**ugt-29 glucuronosyltransferase, Caenorhabditis elegans**

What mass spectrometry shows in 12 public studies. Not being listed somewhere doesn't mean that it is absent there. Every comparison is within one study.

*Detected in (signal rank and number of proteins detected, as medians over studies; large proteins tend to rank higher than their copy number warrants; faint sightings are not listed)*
* adult worm	no. 430 of 1900 (1 study)
* intestine	no. 940 of 2100 (1 study)
* whole body	no. 2200 of 5100 (3 studies, 1500 to 2300)
* whole animal	no. 2500 of 5500 (2 studies, 2200 to 2800)
* whole organism	no. 2400 of 5100 (3 studies, 820 to 2400)

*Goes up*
* single whole adult Caenorhabditis elegans worms; adult day 10 vs adult day 1: 6.6x (n=10)
* single whole adult Caenorhabditis elegans worms; adult day 5 vs adult day 1: 9.1x (n=11)
* whole L1 larvae of Caenorhabditis elegans (wild type N2); UV-B (60 mJ/cm2, 6 h) vs mock treatment: 2.7x (n=5)
* whole L1 larvae of Caenorhabditis elegans lin-52(n771) mutants; UV-B (60 mJ/cm2, 6 h) vs mock treatment: 3.4x (n=5)
* insoluble protein aggregates from Caenorhabditis elegans; day 6 vs day 0, wild type: 3.9x (n=3)
* whole adult C. elegans worms; day 5 vs day 1 of adulthood, wild type: 2.5x (n=4)
* whole adult C. elegans worms; day 15 vs day 1 of adulthood, wild type: 3x (n=4)
* whole adult Caenorhabditis elegans worms fed E. coli HT115; tif-1A RNAi vs control RNAi at adult day 12: 2.2x (n=5)
* young adult Caenorhabditis elegans worms; vhl-1(ok161) mutant vs wild type: 1.9x (n=3)

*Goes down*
* whole Caenorhabditis elegans worms; ufd-3 mutant vs wild type: 2.6x (n=3)
* whole 4-day-old adult Caenorhabditis elegans EG1285 unc-47p::GFP GABAergic reporter worms; 200 µg/mL silica nanoparticles vs water mock control: 1.7x (n=6)
* whole wild-type Caenorhabditis elegans worms grown on E. coli; metformin (100 mM) vs untreated, in wild-type worms: 1.6x (n=3)

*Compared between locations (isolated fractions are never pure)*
* Caenorhabditis elegans; gonad vs intestine, tissue pooled from five worms: quantified only in intestine, 5 worms (n=4)
* Caenorhabditis elegans; gonad vs intestine: quantified only in intestine (n=3)